**At3g57990, Uncharacterized protein in Arabidopsis thaliana**

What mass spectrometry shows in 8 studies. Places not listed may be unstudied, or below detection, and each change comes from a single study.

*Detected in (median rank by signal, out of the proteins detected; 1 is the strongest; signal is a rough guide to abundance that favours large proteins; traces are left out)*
* leaf; #2000 of 4300 (1 study)
* seedling; #2700 of 4500 (4 studies, 2500 to 3600)
* shoot; #3600 of 6100 (2 studies, 3100 to 4100)
* root; #4100 of 7300 (2 studies, 3100 to 5100)

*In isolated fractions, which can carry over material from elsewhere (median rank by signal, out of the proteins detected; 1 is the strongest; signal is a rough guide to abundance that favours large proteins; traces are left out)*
* cultured cells, clathrin-coated vesicles; #450 of 3400 (1 study)

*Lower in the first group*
* 150 mM NaCl for 2 days vs untreated, in Col-0 [seedlings of Arabidopsis thaliana Col-0]: 1.7× (n=3)